Proto-oncogene tyrosine-protein kinase Src (SRC) in Gallus gallus

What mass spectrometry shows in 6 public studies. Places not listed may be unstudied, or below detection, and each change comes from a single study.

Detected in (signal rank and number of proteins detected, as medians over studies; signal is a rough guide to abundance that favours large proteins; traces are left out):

DF-1 cells (Gallus gallus with Infectious bursal disease virus) | no. 1200 of 2900 (1 study)
brain | no. 1800 of 6300 (1 study)
DF-1 cells | no. 1300 of 2800 (1 study)
chondrogenic micromass culture | no. 2200 of 5900 (1 study)
liver | no. 2900 of 5300 (1 study)
midbrain | no. 3200 of 5800 (1 study)
bursa of Fabricius (Gallus gallus with Reticuloendotheliosis virus) | no. 3300 of 5600 (1 study)